# ROY1 Non-SCF-type F-box protein ROY1, Saccharomyces cerevisiae [Q04847]

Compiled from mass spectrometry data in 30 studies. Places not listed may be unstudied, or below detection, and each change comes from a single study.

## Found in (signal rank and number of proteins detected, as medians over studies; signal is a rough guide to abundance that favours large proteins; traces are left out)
cultured cells [no. 2100 of 3700 (24 studies, middle half 1800 to 2300)]

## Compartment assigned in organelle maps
cytosol [yeast cells]

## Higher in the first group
tunicamycin (4 h) vs untreated, in wild-type Saccharomyces cerevisiae cells grown in SCD medium: 1.8× (n=4)
tunicamycin (4 h) vs untreated, in rpn4 deletion cells, in wild-type Saccharomyces cerevisiae cells grown in SCD medium: 1.5× (n=4)
nitrogen limitation (C/N 50) vs carbon limitation, in Saccharomyces cerevisiae chemostat cultures at dilution rate 0.2 per hour: 1.3× (n=2)
Zeocin vs untreated, in wild-type cells, in chromatin fraction of alpha-factor G1-arrested Saccharomyces cerevisiae cells: 1.4× (n=3)
37 °C for 60 min vs 25 °C, Hsf1-depleted Msn2/4-deleted cells, in Saccharomyces cerevisiae cells: 3× (n=3)
2 h glycerol at 37°C vs glucose, wild type, in Saccharomyces cerevisiae BY4741 cells: 1.7× (n=4)
8 mM DTT (2 h) vs untreated, in whole-cell homogenate of Saccharomyces cerevisiae (strain SSY122) cells grown in SCD medium: 3.5× (n=3)
2 ug/ml tunicamycin (3 h) vs untreated, in whole-cell homogenate of Saccharomyces cerevisiae (strain SSY122) cells grown in SCD medium: 3.3× (n=3)
prior heat shock vs no heat shock, 1 h glucose starvation with antimycin A, in haploid Saccharomyces cerevisiae cells grown in SCD medium: 1.6× (n=4)